CTHT_0054340 Eukaryotic translation initiation factor 3 subunit M in Chaetomium thermophilum

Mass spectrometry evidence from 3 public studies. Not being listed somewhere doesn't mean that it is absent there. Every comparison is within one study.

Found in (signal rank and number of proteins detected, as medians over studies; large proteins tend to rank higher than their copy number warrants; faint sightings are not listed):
  cultured cells  #540 of 5000 (1 study)
  mycelium  #1600 of 3700 (1 study)

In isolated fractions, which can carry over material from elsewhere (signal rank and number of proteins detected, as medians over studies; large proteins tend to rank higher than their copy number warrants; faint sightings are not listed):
  cultured cells, high-molecular-weight SEC fractions  #220 of 3000 (1 study)